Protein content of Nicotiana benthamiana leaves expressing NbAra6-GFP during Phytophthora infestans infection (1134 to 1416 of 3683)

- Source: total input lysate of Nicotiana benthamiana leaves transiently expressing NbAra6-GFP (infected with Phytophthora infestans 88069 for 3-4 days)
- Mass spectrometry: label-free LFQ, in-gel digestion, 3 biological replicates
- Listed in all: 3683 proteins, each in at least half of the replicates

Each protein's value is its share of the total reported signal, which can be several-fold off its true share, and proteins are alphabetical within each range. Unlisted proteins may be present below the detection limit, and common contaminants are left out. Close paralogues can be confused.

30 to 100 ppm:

| id | protein name |
| --- | --- |
| NbD000868.1 | glutathione S-transferase (XP_009789274.1) |
| NbD000886.1 | serine hydroxymethyltransferase, mitochondrial-like (XP_016443054.1) |
| NbD001204.1 | uncharacterized protein LOC104244694 (XP_009798467.1) |
| NbD001589.1 | chlorophyll synthase, chloroplastic (XP_019256929.1) |
| NbD001620.1 | NADH dehydrogenase [ubiquinone] 1 alpha subcomplex subunit 6-like (XP_009804879.1) |
| NbD001673.1 | protein SPA, chloroplastic-like (XP_016472391.1) |
| NbD002127.1 | coatomer subunit alpha-1-like (XP_009794496.1) |
| NbD002277.1 | V-type proton ATPase subunit D-like (XP_019267063.1) |
| NbD002281.1 | fructokinase-2 (XP_019253150.1) |
| NbD002601.1 | NADH dehydrogenase [ubiquinone] iron-sulfur protein 1, mitochondrial (XP_009758542.1) |
| NbD002999.1 | fructose-bisphosphate aldolase 6, cytosolic-like (XP_019265393.1) |
| NbD003000.1 | macrophage migration inhibitory factor homolog (XP_016438614.1) |
| NbD003005.1 | inositol monophosphatase 3 (XP_016514417.1) |
| NbD003230.1 | NAD(P)H-quinone oxidoreductase subunit S, chloroplastic-like (XP_016515802.1) |
| NbD003273.1 | preprotein translocase subunit SECE1 (XP_019267380.1) |
| NbD003964.1 | electron transfer flavoprotein subunit beta, mitochondrial (XP_019265767.1) |
| NbD004020.1 | monodehydroascorbate reductase 5, mitochondrial isoform X2 (XP_019236480.1) |
| NbD004085.1 | GTP-binding protein YPTM2 (XP_019252429.1) |
| NbD004147.1 | Partial, hypothetical protein NitaMp042 (mitochondrion) (YP_173388.1) |
| NbD005751.1 | eukaryotic translation initiation factor 3 subunit G-like (XP_016512219.1) |
| NbD005946.1 | nitrogen regulatory protein P-II homolog (XP_016448926.1) |
| NbD006109.1 | 5-epi-aristolochene synthase-like (XP_016454399.1) |
| NbD006467.1 | uncharacterized protein LOC109206144 (XP_019224479.1) |
| NbD006596.1 | psbP domain-containing protein 5, chloroplastic (XP_019263298.1) |
| NbD006612.1 | 12-oxophytodienoate reductase 2-like isoform X1 (XP_016466465.1) |
| NbD006872.1 | rhodanese-like domain-containing protein 4, chloroplastic (XP_009789972.1) |
| NbD007165.1 | cysteine proteinase inhibitor A-like (XP_019224001.1) |
| NbD008169.1 | peptidyl-prolyl cis-trans isomerase FKBP12-like (XP_016514534.1) |
| NbD008195.1 | phospho-2-dehydro-3-deoxyheptonate aldolase 2, chloroplastic-like (XP_019260275.1) |
| NbD008456.1 | uncharacterized protein LOC109226649 (XP_019247014.1) |
| NbD009137.1 | pyrroline-5-carboxylate reductase (XP_019228572.1) |
| NbD009255.1 | uncharacterized protein LOC107823677 (XP_016505855.1) |
| NbD009403.1 | ATP-dependent zinc metalloprotease FTSH, chloroplastic (XP_019225927.1) |
| NbD009578.1 | peptidyl-prolyl cis-trans isomerase FKBP17-2, chloroplastic-like (XP_019226706.1) |
| NbD009901.1 | GDSL esterase/lipase LTL1-like (XP_016452752.1) |
| NbD010035.1 | clathrin heavy chain 1-like (XP_019245324.1) |
| NbD010155.1 | mitochondrial phosphate carrier protein 3, mitochondrial-like (XP_019264046.1) |
| NbD010243.1 | GEM-like protein 1 (XP_016515955.1) |
| NbD010296.1 | pyruvate kinase, cytosolic isozyme-like (XP_016454721.1) |
| NbD010422.1 | mitochondrial import receptor subunit TOM40-1-like (XP_016453103.1) |
| NbD010453.1 | uncharacterized protein LOC109208031 isoform X1 (XP_019226572.1) |
| NbD010573.1 | prostamide/prostaglandin F synthase-like (XP_016456673.1) |
| NbD010681.1 | uncharacterized protein LOC107813666 (XP_016494436.1) |
| NbD010796.1 | 40S ribosomal protein S19-3 (XP_009616597.1) |
| NbD010800.1 | acetylglutamate kinase, chloroplastic-like (XP_016482712.1) |
| NbD010804.1 | 40S ribosomal protein S18 (XP_019262173.1) |
| NbD010888.1 | outer envelope pore protein 21B, chloroplastic-like (XP_019263123.1) |
| NbD011310.1 | quinone oxidoreductase PIG3 (XP_019259142.1) |
| NbD011585.1 | uncharacterized protein LOC107809774 (XP_016489950.1) |
| NbD011626.1 | vesicle-associated membrane protein 722-like (XP_019228126.1) |
| NbD011646.1 | fruit protein pKIWI502-like (XP_016440667.1) |
| NbD011824.1 | 40S ribosomal protein S2-3-like (XP_019223368.1) |
| NbD011968.1 | temperature-induced lipocalin-1-like (XP_019258784.1) |
| NbD012265.1 | elongation factor 1-gamma 2-like isoform X2 (XP_016509962.1) |
| NbD012737.1 | thioredoxin-like 2, chloroplastic (XP_019247603.1) |
| NbD013687.1 | reticulon-like protein B5 (XP_016442312.1) |
| NbD013869.1 | 40S ribosomal protein S6 (XP_019234073.1) |
| NbD013980.1 | peptidyl-prolyl cis-trans isomerase CYP19-3-like (XP_009623610.1) |
| NbD014026.1 | Partial, glutathione S-transferase DHAR3, chloroplastic (XP_016448497.1) |
| NbD014118.1 | 50S ribosomal protein L10, chloroplastic-like (XP_016436266.1) |
| NbD014182.1 | elicitor-responsive protein 3 (XP_019234646.1) |
| NbD014899.1 | ribulose-phosphate 3-epimerase, cytoplasmic isoform-like (XP_019256955.1) |
| NbD014955.1 | NAD(P)H:quinone oxidoreductase (XP_019230566.1) |
| NbD015278.1 | ras-related protein RABA2a-like (XP_019232588.1) |
| NbD015744.1 | uncharacterized protein LOC109232016 (XP_019253189.1) |
| NbD016271.1 | uncharacterized protein LOC104097745 (XP_009602656.1) |
| NbD016284.1 | Partial, uncharacterized protein LOC107807761 (XP_016487687.1) |
| NbD016291.1 | uncharacterized protein LOC109233491 (XP_019254923.1) |
| NbD016770.1 | early nodulin-93-like (XP_016476995.1) |
| NbD016857.1 | protein GrpE-like isoform X1 (XP_016493024.1) |
| NbD016875.1 | proteasome subunit alpha type-5 (XP_016462786.1) |
| NbD017747.1 | malonyl CoA-acyl carrier protein transacylase-like (XP_016436522.1) |
| NbD017761.1 | serine carboxypeptidase II-2 (XP_019231649.1) |
| NbD018101.1 | glycine--tRNA ligase, chloroplastic/mitochondrial 2 isoform X1 (XP_009605753.1) |
| NbD018140.1 | mitochondrial outer membrane protein porin 4 (XP_019264634.1) |
| NbD018394.1 | gamma carbonic anhydrase 1, mitochondrial-like (XP_016437218.1) |
| NbD018589.1 | COBW domain-containing protein 1-like (XP_019258810.1) |
| NbD018639.1 | fructose-1,6-bisphosphatase, chloroplastic-like (XP_016501154.1) |
| NbD018720.1 | 21 kDa protein-like isoform X2 (XP_016492542.1) |
| NbD018815.1 | thioredoxin-like (XP_016498761.1) |
| NbD019009.1 | mitochondrial import receptor subunit TOM7-1 (XP_019261090.1) |
| NbD019185.1 | uncharacterized protein LOC104220124 (XP_009769241.1) |
| NbD019354.1 | uncharacterized protein LOC107788299 (XP_016465459.1) |
| NbD019402.1 | 60S acidic ribosomal protein P2A-like (XP_019249933.1) |
| NbD019626.1 | uncharacterized protein LOC104097318 (XP_009602172.1) |
| NbD019643.1 | rhodanese-like domain-containing protein 11, chloroplastic (XP_019263369.1) |
| NbD019757.1 | 60S ribosomal protein L35-like (XP_016432600.1) |
| NbD019809.1 | ATP-dependent Clp protease ATP-binding subunit CLPT2, chloroplastic-like (XP_016459017.1) |
| NbD019961.1 | red chlorophyll catabolite reductase, chloroplastic (XP_019230096.1) |
| NbD020037.1 | probable steroid-binding protein 3 (XP_019252606.1) |
| NbD020170.1 | 14 kDa proline-rich protein DC2.15-like (XP_016466161.1) |
| NbD020319.1 | CASP-like protein 1E2 (XP_019228103.1) |
| NbD020476.1 | uncharacterized protein LOC107808755 isoform X1 (XP_016488807.1) |
| NbD020688.1 | peroxiredoxin-2E-2, chloroplastic (XP_019250813.1) |
| NbD020840.1 | methylcrotonoyl-CoA carboxylase subunit alpha, mitochondrial (XP_019247779.1) |
| NbD021245.1 | ras-related protein RABA2a (XP_016495042.1) |
| NbD021254.1 | dihydroxy-acid dehydratase, chloroplastic (XP_019249905.1) |
| NbD021464.1 | thioredoxin-like 3-1, chloroplastic (XP_016481869.1) |
| NbD021547.1 | glucose-6-phosphate isomerase, cytosolic isoform X1 (XP_009775388.1) |
| NbD021826.1 | glutamate--tRNA ligase, chloroplastic/mitochondrial (XP_019261404.1) |
| NbD021885.1 | 2-hydroxyisoflavanone dehydratase-like (XP_019226401.1) |
| NbD022302.1 | probable N-acetyl-gamma-glutamyl-phosphate reductase, chloroplastic (XP_016459003.1) |
| NbD022451.1 | 60S acidic ribosomal protein P2A-like (XP_016445868.1) |
| NbD022682.1 | protein RETICULATA-RELATED 4, chloroplastic-like (XP_019231614.1) |
| NbD022775.1 | cyprosin-like (XP_019239800.1) |
| NbD022800.1 | nucleotide pyrophosphatase/phosphodiesterase-like (XP_009775290.1) |
| NbD022941.1 | 26S proteasome non-ATPase regulatory subunit 1 homolog A-like (XP_016483882.1) |
| NbD022955.1 | Partial, transformer-2 protein homolog alpha isoform X2 (XP_019265897.1) |
| NbD022967.1 | isoflavone reductase homolog (XP_009615012.1) |
| NbD023450.1 | 60S ribosomal protein L21-1 (XP_019243085.1) |
| NbD023730.1 | uncharacterized protein LOC107820649 isoform X1 (XP_016502451.1) |
| NbD024085.1 | ACT domain-containing protein ACR12-like (XP_016499843.1) |
| NbD024238.1 | uncharacterized protein LOC107804369 (XP_016483745.1) |
| NbD024754.1 | 60S ribosomal protein L35-like isoform X2 (XP_009790725.1) |
| NbD024930.1 | protein BOLA4, chloroplastic/mitochondrial (XP_019259162.1) |
| NbD024934.1 | 30S ribosomal protein S1-like (XP_016514868.1) |
| NbD024969.1 | ADP,ATP carrier protein, mitochondrial (XP_016436941.1) |
| NbD025066.1 | AAA-ATPase At3g50940-like (XP_016452706.1) |
| NbD025147.1 | catalase isozyme 3 (XP_016446003.1) |
| NbD025342.1 | ABC transporter I family member 6, chloroplastic-like (XP_016468929.1) |
| NbD025367.1 | adenylosuccinate synthetase, chloroplastic-like (XP_009593625.1) |
| NbD025385.1 | succinate dehydrogenase [ubiquinone] flavoprotein subunit 1, mitochondrial isoform X2 (XP_009794665.1) |
| NbD025469.1 | 60S ribosomal protein L19-3 (XP_016438283.1) |
| NbD025666.1 | repetitive proline-rich cell wall protein 1 (XP_018629881.1) |
| NbD025695.1 | ADP-ribosylation factor-like protein 8b (XP_019228318.1) |
| NbD026342.1 | cytochrome c6, chloroplastic isoform X1 (XP_019228274.1) |
| NbD026531.1 | stress-associated endoplasmic reticulum protein 2-like (XP_016491546.1) |
| NbD026696.1 | mitochondrial import receptor subunit TOM9-2-like (XP_009801898.1) |
| NbD026891.1 | serine carboxypeptidase-like 51 (XP_019263684.1) |
| NbD027060.1 | peroxidase 21-like (XP_016472853.1) |
| NbD027825.1 | rhodanese-like domain-containing protein 4A, chloroplastic (XP_016443137.1) |
| NbD028191.1 | glycerophosphodiester phosphodiesterase GDPDL3-like (XP_019224116.1) |
| NbD028519.1 | biotin carboxyl carrier protein of acetyl-CoA carboxylase-like isoform X1 (XP_016473104.1) |
| NbD029141.1 | NADH dehydrogenase [ubiquinone] iron-sulfur protein 5-B-like (XP_016483388.1) |
| NbD029164.1 | uncharacterized protein LOC107780098 (XP_016456104.1) |
| NbD029198.1 | 60S ribosomal protein L22-3-like (XP_016432556.1) |
| NbD029394.1 | dihydrolipoyllysine-residue succinyltransferase component of 2-oxoglutarate dehydrogenase complex 1, mitochondrial-like (XP_016479453.1) |
| NbD029717.1 | pyrophosphate-energized vacuolar membrane proton pump-like (XP_016449962.1) |
| NbD029904.1 | alpha-dioxygenase 1-like (XP_016485711.1) |
| NbD029964.1 | 50S ribosomal protein L12, chloroplastic-like (XP_019253506.1) |
| NbD030042.1 | fasciclin-like arabinogalactan protein 2 (XP_016455308.1) |
| NbD031255.1 | proteasome subunit alpha type-4 (XP_019229943.1) |
| NbD031833.1 | small nuclear ribonucleoprotein Sm D2-like (XP_016496127.1) |
| NbD031996.1 | tetraspanin-8-like (XP_016488556.1) |
| NbD032214.1 | delta-1-pyrroline-5-carboxylate dehydrogenase 12A1, mitochondrial-like (XP_016455426.1) |
| NbD033219.1 | 60S ribosomal protein L8-like (XP_019250372.1) |
| NbD033431.1 | uncharacterized protein LOC109234323 isoform X1 (XP_019255803.1) |
| NbD033590.1 | uncharacterized protein At2g37660, chloroplastic-like (XP_016505418.1) |
| NbD033813.1 | eukaryotic translation initiation factor 1A (XP_019249317.1) |
| NbD033982.1 | eukaryotic translation initiation factor 3 subunit F-like (XP_019257033.1) |
| NbD034030.1 | 2-alkenal reductase (NADP( )-dependent) (XP_009782873.1) |
| NbD034185.1 | trigger factor-like protein TIG, Chloroplastic (XP_016503893.1) |
| NbD034188.1 | 33 kDa ribonucleoprotein, chloroplastic-like (XP_016443475.1) |
| NbD034241.1 | L-ascorbate peroxidase 3, peroxisomal (XP_016501429.1) |
| NbD034286.1 | prosaposin-like (XP_016497824.1) |
| NbD034645.1 | mitochondrial import receptor subunit TOM9-2 (XP_019263515.1) |
| NbD035094.1 | non-specific lipid transfer protein GPI-anchored 1 (XP_009782722.1) |
| NbD035510.1 | protein BOLA2 (XP_019267391.1) |
| NbD035529.1 | protein TIC 55, chloroplastic (XP_019261560.1) |
| NbD035662.1 | protochlorophyllide reductase, chloroplastic-like (XP_016474082.1) |
| NbD036346.1 | caffeoyl-CoA O-methyltransferase 6 (XP_019258141.1) |
| NbD036369.1 | heme oxygenase 1, chloroplastic (XP_019246804.1) |
| NbD036596.1 | probable carboxylesterase 8 (XP_009758682.1) |
| NbD036727.1 | dynamin-2A-like (XP_016447760.1) |
| NbD036754.1 | 40S ribosomal protein S24-1 (XP_019259789.1) |
| NbD036879.1 | peroxisomal fatty acid beta-oxidation multifunctional protein AIM1-like isoform X1 (XP_018627215.1) |
| NbD037164.1 | proteasome subunit beta type-7-A-like (XP_016452503.1) |
| NbD037366.1 |  |
| NbD037367.1 | probable NADH dehydrogenase [ubiquinone] 1 alpha subcomplex subunit 5, mitochondrial (XP_016501531.1) |
| NbD037556.1 | thioredoxin reductase NTRC-like (XP_016494308.1) |
| NbD037593.1 | mitochondrial outer membrane protein porin of 36 kDa (XP_016444852.1) |
| NbD037761.1 | 6,7-dimethyl-8-ribityllumazine synthase, chloroplastic (XP_009626758.1) |
| NbD037816.1 | fatty-acid-binding protein 1-like isoform X2 (XP_016447134.1) |
| NbD037874.1 | gamma carbonic anhydrase-like 2, mitochondrial (XP_009775425.1) |
| NbD038065.1 | cysteine synthase (XP_019267385.1) |
| NbD038435.1 | 60S ribosomal protein L37-3-like (XP_019260749.1) |
| NbD038633.1 | uncharacterized protein LOC107832845 (XP_016516226.1) |
| NbD038781.1 | serine--glyoxylate aminotransferase-like (XP_016509943.1) |
| NbD039182.1 | NADH dehydrogenase [ubiquinone] iron-sulfur protein 8, mitochondrial (XP_016452428.1) |
| NbD039539.1 | mitochondrial uncoupling protein 1 (XP_019250401.1) |
| NbD039620.1 | 40S ribosomal protein S8 (XP_019231274.1) |
| NbD040009.1 | 28 kDa ribonucleoprotein, chloroplastic (XP_019262668.1) |
| NbD040351.1 | protein transport protein Sec61 subunit beta-like (XP_016497151.1) |
| NbD040581.1 | monodehydroascorbate reductase (XP_016455903.1) |
| NbD041005.1 | probable phosphoribosylformylglycinamidine synthase, chloroplastic/mitochondrial (XP_016439977.1) |
| NbD041277.1 | protein PLANT CADMIUM RESISTANCE 2-like (XP_016491988.1) |
| NbD041315.1 | 3-isopropylmalate dehydratase large subunit-like (XP_009804995.1) |
| NbD041321.1 | chlorophyll a-b binding protein 40, chloroplastic (XP_016448162.1) |
| NbD041556.1 | ATP synthase subunit delta, mitochondrial (XP_016485792.1) |
| NbD041625.1 | probable glutathione S-transferase parA (XP_009776045.1) |
| NbD041831.1 | 26S proteasome regulatory subunit 4 homolog A-like (XP_019240585.1) |
| NbD041976.1 | NADH dehydrogenase [ubiquinone] flavoprotein 2, mitochondrial-like (XP_016500748.1) |
| NbD042405.1 | putative GDP-L-fucose synthase 2 (XP_016515182.1) |
| NbD042608.1 | aspartyl protease family protein At5g10770-like (XP_019243705.1) |
| NbD042650.1 | probable plastid-lipid-associated protein 11 (XP_016453238.1) |
| NbD042803.1 | uncharacterized protein LOC109223933 (XP_019243976.1) |
| NbD042982.1 | ERBB-3 BINDING PROTEIN 1 (XP_016496376.1) |
| NbD043094.1 | GDSL esterase/lipase At1g28590-like (XP_016443477.1) |
| NbD043138.1 | 60S ribosomal protein L18a-like (XP_019241105.1) |
| NbD043395.1 | 3-oxoacyl-[acyl-carrier-protein] synthase 3 A, chloroplastic-like (XP_009767189.1) |
| NbD043418.1 | cytochrome c1-2, heme protein, mitochondrial (XP_016444912.1) |
| NbD043671.1 | aspartate aminotransferase, mitochondrial (XP_019245189.1) |
| NbD043743.1 | uncharacterized protein At5g01610-like (XP_019249072.1) |
| NbD043986.1 | 1-aminocyclopropane-1-carboxylate oxidase-like (XP_016474281.1) |
| NbD044342.1 | succinate dehydrogenase subunit 7A, mitochondrial (XP_016476761.1) |
| NbD044683.1 | intracellular ribonuclease LX-like (XP_009793099.1) |
| NbD044924.1 | 50S ribosomal protein L35, chloroplastic (XP_009623107.1) |
| NbD045081.1 | putative quinone-oxidoreductase homolog, chloroplastic (XP_019223479.1) |
| NbD045471.1 | probable tocopherol cyclase, chloroplastic (XP_009770568.1) |
| NbD045532.1 | isocitrate dehydrogenase |
| NbD045766.1 | uncharacterized protein LOC104121071 isoform X1 (XP_009631268.1) |
| NbD045814.1 | magnesium-protoporphyrin IX monomethyl ester [oxidative] cyclase, chloroplastic-like (XP_016463816.1) |
| NbD045939.1 | 1-deoxy-D-xylulose 5-phosphate reductoisomerase, chloroplastic (XP_019261021.1) |
| NbD046128.1 | acyl carrier protein 1, mitochondrial (XP_019260930.1) |
| NbD046155.1 | vesicle-associated membrane protein 711 (XP_009802045.1) |
| NbD046170.1 | serine/threonine-protein phosphatase PP2A catalytic subunit (XP_019238157.1) |
| NbD047125.1 | probable glutathione peroxidase 5 (XP_016492472.1) |
| NbD047140.1 | ubiquitin-activating enzyme E1 1-like (XP_009804780.1) |
| NbD047158.1 | 60S ribosomal protein L26-1 (XP_019262447.1) |
| NbD047244.1 | uncharacterized protein LOC107827413 (XP_016510038.1) |
| NbD048422.1 | Partial, chlorophyll a-b binding protein 16, chloroplastic-like (XP_009628757.1) |
| NbD048740.1 | cysteine-rich repeat secretory protein 55-like (XP_016467850.1) |
| NbD048826.1 | CBS domain-containing protein CBSX1, chloroplastic-like (XP_016482723.1) |
| NbD048892.1 | alanine--tRNA ligase-like (XP_016493978.1) |
| NbD048952.1 | copper transport protein ATX1-like isoform X1 (XP_016434371.1) |
| NbD049114.1 | NADH--cytochrome b5 reductase 1 (XP_019233029.1) |
| NbD049300.1 | uncharacterized protein LOC107782810 (XP_016459231.1) |
| NbD049303.1 | 1,4-dihydroxy-2-naphthoyl-CoA synthase, peroxisomal-like isoform X1 (XP_016464181.1) |
| NbD049428.1 | uncharacterized protein LOC109234596 (XP_019256191.1) |
| NbD049612.1 | titin (XP_009767626.1) |
| NbD049756.1 | glucose-6-phosphate isomerase 1, chloroplastic (XP_019247939.1) |
| NbD049858.1 | patellin-3-like (XP_009617344.1) |
| NbD050276.1 | transmembrane protein DDB_G0273707/DDB_G0273361-like (XP_009622844.1) |
| NbD051070.1 | probable phospholipid hydroperoxide glutathione peroxidase (XP_016473192.1) |
| NbD051179.1 | vesicle transport v-SNARE 13-like (XP_016449935.1) |
| NbD051549.1 | heme-binding-like protein At3g10130, chloroplastic (XP_016450342.1) |
| NbD051735.1 | Partial, 40S ribosomal protein S14-2-like (XP_016511987.1) |
| NbD051797.1 | probable signal peptidase complex subunit 2 (XP_019258652.1) |
| NbD052450.1 | succinate dehydrogenase [ubiquinone] iron-sulfur subunit 2, mitochondrial-like (XP_019246884.1) |
| NbD052482.1 | phosphoenolpyruvate carboxylase (XP_016512961.1) |
| NbD052514.1 | uncharacterized protein LOC107822389 (XP_016504411.1) |
| NbD052827.1 | glutathione S-transferase DHAR2-like (XP_016452737.1) |
| NbD052924.1 | probable protein phosphatase 2C 10 (XP_019261731.1) |
| NbE03053517.1 | Partial, dihydrolipoyllysine-residue acetyltransferase component 2 of pyruvate dehydrogenase complex, mitochondrial-like (XP_009774567.1) |
| NbE03053604.1 | coatomer subunit delta-like (XP_019223449.1) |
| NbE03054134.1 | uncharacterized protein LOC109223642 (XP_019243572.1) |
| NbE03054618.1 | glutathione reductase, chloroplastic isoform X1 (XP_016499056.1) |
| NbE03054627.1 | 60S ribosomal protein L18-2-like (XP_019260607.1) |
| NbE03055540.1 | dicarboxylate transporter 2.1, chloroplastic (XP_019263913.1) |
| NbE03055871.1 | branched-chain-amino-acid aminotransferase 3, chloroplastic-like (XP_019267372.1) |
| NbE03055879.1 | thioredoxin protein (AAS80319.1) |
| NbE03056482.1 | acetylornithine aminotransferase, mitochondrial (XP_019261657.1) |
| NbE03057844.1 | cell division protein FtsZ homolog 2-2, chloroplastic-like (XP_016459062.1) |
| NbE03058001.1 | ATP-dependent Clp protease proteolytic subunit 3, chloroplastic-like (XP_016514398.1) |
| NbE03058180.1 | MAP kinase (BAG50821.1) |
| NbE03058749.1 | probable carboxylesterase 17 (XP_019241733.1) |
| NbE03058922.1 | uncharacterized protein LOC104217600 (XP_009766193.1) |
| NbE03060786.1 | uncharacterized protein LOC107779001 (XP_016454828.1) |
| NbE03060888.1 | uncharacterized protein LOC107816208 isoform X2 (XP_016497389.1) |
| NbE03061041.1 | arginine--tRNA ligase, cytoplasmic-like isoform X1 (XP_016451823.1) |
| NbE05063224.1 | aminoacyl tRNA synthase complex-interacting multifunctional protein 1 (XP_019254464.1) |
| NbE05063227.1 | uncharacterized protein LOC104118315 (XP_009627832.1) |
| NbE05063504.1 | alpha-aminoadipic semialdehyde synthase (XP_019224983.1) |
| NbE05064017.1 | myosin heavy chain, cardiac muscle isoform-like (XP_016481995.1) |
| NbE05064318.1 | NADH dehydrogenase [ubiquinone] 1 alpha subcomplex subunit 9, mitochondrial (XP_019225724.1) |
| NbE05064496.1 | uncharacterized protein LOC107788871 isoform X1 (XP_016466088.1) |
| NbE05064892.1 | peptidyl-prolyl cis-trans isomerase CYP19-4-like (XP_019266642.1) |
| NbE05066089.1 | cellulose synthase-like protein E1 isoform X2 (XP_009793109.1) |
| NbE05066380.1 | carbamoyl-phosphate synthase large chain, chloroplastic-like (XP_016505383.1) |
| NbE05066384.1 | enoyl-[acyl-carrier-protein] reductase |
| NbE05067157.1 | uncharacterized protein LOC104227702 isoform X2 (XP_009778309.1) |
| NbE05067471.1 | peroxisomal 2,4-dienoyl-CoA reductase (XP_019255501.1) |
| NbE05067787.1 | probable NAD(P)H dehydrogenase (quinone) FQR1-like 1 (XP_016463295.1) |
| NbE05067856.1 | phosphoribosylformylglycinamidine cyclo-ligase, chloroplastic/mitochondrial-like isoform X1 (XP_016476947.1) |
| NbE05068018.1 | citrate synthase, glyoxysomal-like (XP_009596417.1) |
| NbE05068628.1 | photosystem I assembly protein Ycf3 (plastid) (NP_054498.1) |
| NbE44069221.1 | thylakoid lumenal 29 kDa protein, chloroplastic (XP_009804172.1) |
| NbE44069892.1 | protein LURP-one-related 10-like (XP_009789207.1) |
| NbE44071743.1 | chlorophyll a-b binding protein 50, chloroplastic (XP_016456390.1) |
| NbE44073349.1 | adenylate kinase 5, chloroplastic-like (XP_016454589.1) |
| NbE44073768.1 | 50S ribosomal protein L17, chloroplastic-like (XP_016445885.1) |
| NbE44074001.1 | eukaryotic translation initiation factor 3 subunit B-like (XP_019240596.1) |
| NbE44074282.1 | sec-independent protein translocase protein TATA, chloroplastic (XP_019229154.1) |